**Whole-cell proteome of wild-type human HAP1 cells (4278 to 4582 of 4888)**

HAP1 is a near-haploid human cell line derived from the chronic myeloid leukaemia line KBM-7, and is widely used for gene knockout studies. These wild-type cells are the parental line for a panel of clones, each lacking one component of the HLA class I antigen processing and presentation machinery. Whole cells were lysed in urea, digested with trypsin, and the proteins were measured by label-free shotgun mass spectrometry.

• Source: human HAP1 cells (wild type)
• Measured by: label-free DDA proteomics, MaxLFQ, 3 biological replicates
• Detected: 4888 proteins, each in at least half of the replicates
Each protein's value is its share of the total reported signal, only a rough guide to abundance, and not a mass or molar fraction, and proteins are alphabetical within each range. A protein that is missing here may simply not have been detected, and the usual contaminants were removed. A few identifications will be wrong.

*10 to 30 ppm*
ACTR6; ADGRE5; AFG2B; AGAP3; AHCTF1; AKAP13; AKTIP; ALG8; ANAPC16; ANXA13; ARHGAP19; ARL5B; BAIAP2L1; BAP1; BAZ1A; BBX.
BCKDHB; BCL2L13; BCOR; BLM; BLTP3B; BORCS6; CACNA2D2; CADM4; CAMK2G; CAMSAP2; CCDC117; CDC42BPA; CDK13; CEBPG; CHRAC1; CMTM4.
COG1; COPRS; CRBN; CRYZL1; CUEDC2; CYP51A1; DCAF8; DGCR8; DHCR24; DHX32; DIDO1; DMXL1; DNAH17; DNAJC21; DNMT3A; DOCK1.
DOCK6; DPH7; DVL1; EML3; EPM2AIP1; ERAL1; ERLEC1; ETFDH; EYA3; FADS1; FADS2; FAM120C; FAM177A1; FARP2; FARS2; FBXO6.
FBXW9; FCHO2; FCSK; FHIP2B; FSTL1; GEMIN7; GNAQ; GNG2; GOLT1B; GPATCH4; GPM6A; GPN2; GSDME; GTF2H1; HAUS5; HDAC3.
HEATR5B; HEATR6; HPS3; HSDL1; HSPA13; IKBKB; INPP5B; IQCB1; ITM2A; JMJD6; JMJD7; KANK1; KCMF1; KCTD12; KNL1; LCLAT1.
LONP2; LRRC42; MAPK8; MARK2; MED14; MED19; MED21; MGST3; MRM1; MRPL10; MRPL23; MRPL30; MRPL41; MSMO1; MSRA; MSTO1.
MT1X; MTFR1L; MTMR12; MTMR14; MYO18A; MYO1E; MZT2B; NAA30; NAF1; NAGLU; NBEAL2; NBN; NCKIPSD; NCLN; NDUFA13; NDUFAF4.
NDUFAF7; NSRP1; OSBPL1A; OSBPL8; OSTF1; OXNAD1; PALS1; PDPR; PER3; PEX1; PIAS1; PIK3CA; PLCG2; PLEKHA7; POLR1F; POTEI.
POU2F1; PPOX; PPP2R2D; PPP3CC; PRKCZ; PRKD1; PRODH; PRRC2B; PSD3; RAB11FIP5; RAB5A; RALGAPA1; RC3H2; RFC1; RFX1; RIF1.
RLIG1; RMND5A; RPUSD3; RRAS; RRP36; RTL8C; RYBP; SELENOO; SERGEF; SESN2; SETD1A; SHC1; SHOC2; SIAE; SMC5; SNX18.
SP3; SRPRA; STK11IP; STK32C; SUMF2; TACC1; TBC1D1; TBC1D24; TBC1D32; TGFBRAP1; TM9SF4; TMEM192; TMEM43; TONSL; TOP3A; TPD52L1.
TRIM21; TRIM26; TRIM27; TRMT11; TSEN15; TXNIP; UBL7; UBR2; UBXN6; UCKL1; UPF2; URGCP; VPS13A; VPS25; VPS37B; WDR24.
WDR7; YIF1B; ZC3H6; ZNF143; ZNF618; ZNF687; ZNG1C.

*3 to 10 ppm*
ABCC1; AKNA; ANGEL2; ANKLE2; ANKS6; ANO6; ARHGEF40; ATG2B; BPGM; C11orf68; CAMKV; CCNL2; CD99L2; CDK5RAP1; CHP1; CRTC2; DAG1; DCP1B; DHRS1; DHX40; DNAJC11; DOP1B; DUS1L; DYM.
EMC7; F8A1; FASTKD5; FBXO4; GAB2; GCHFR; GSTCD; GTPBP10; HDAC8; HERC1; HMGXB4; IFRD2; ILVBL; ITFG2; KBTBD11; KIF23; MED12; MLEC; MMS22L; MOB2; MPHOSPH8; NEDD1; NFYA; NHSL1.
NISCH; NMNAT1; NPC1; NT5C3B; NUDT4B; OSBPL2; PAGR1; PBX1; PDS5B; PKP4; PLEKHO2; PNKP; PPP1R12C; PPP2R5A; PTTG1IP; RALGAPA2; RAPGEF6; REXO5; ROBO1; SARM1; SCARB1; SH3GL3; SLC25A10; SLC44A1.
SMG9; SNAPIN; SNIP1; STAT6; TCF3; TCP11L1; TEX30; TFAP2C; TOR1A; TOR1AIP1; TRAPPC9; TSC22D4; VPS37A; WBP4; WIZ; WRAP53; ZFTRAF1; ZNF318.